# Sus scrofa RAB5B, member RAS onco family (RAB5B)

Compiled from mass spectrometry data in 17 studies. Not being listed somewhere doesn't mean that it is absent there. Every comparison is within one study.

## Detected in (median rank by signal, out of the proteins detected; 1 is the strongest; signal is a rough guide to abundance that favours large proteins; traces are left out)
* pancreatic ductal organoids	#330 of 8300 (1 study)
* pancreas	#910 of 6900 (1 study)
* pituitary gland	#900 of 6400 (1 study)
* heart	#520 of 1400 (1 study)
* heart	#730 of 2400 (1 study)
* small intestine submucosa	#600 of 1300 (1 study)
* lung	#1100 of 4200 (2 studies, 870 to 1400)
* granulosa cells	#1200 of 4300 (1 study)
* vocal fold	#750 of 1600 (1 study)
* skeletal muscle	#1200 of 3000 (1 study)
* airway leukocytes	#1300 of 2400 (1 study)
* lung lower lobe	#1500 of 3200 (1 study)
* lung upper lobe	#1400 of 2900 (1 study)
* longissimus dorsi muscle	#1900 of 5100 (1 study)
* caudate nucleus	#2000 of 5100 (1 study)
* peripheral blood mononuclear cells	#1700 of 2800 (1 study)
* cerebral cortex	#2400 of 4600 (1 study)
* anterior pituitary cells	#4400 of 6400 (1 study)

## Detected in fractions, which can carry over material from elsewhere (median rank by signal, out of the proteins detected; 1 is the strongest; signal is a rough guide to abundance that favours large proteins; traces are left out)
* gastric parietal cells, tubulovesicles	#320 of 2400 (1 study)
* seminal plasma, extracellular vesicles	#340 of 1800 (1 study)
* gastric parietal cells, stimulation-associated vesicles	#540 of 2400 (1 study)

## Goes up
* 6 months vs 0 months old, large-body Lijiang pigs, in longissimus dorsi muscle of large-body Lijiang pigs: 1.6x (n=3)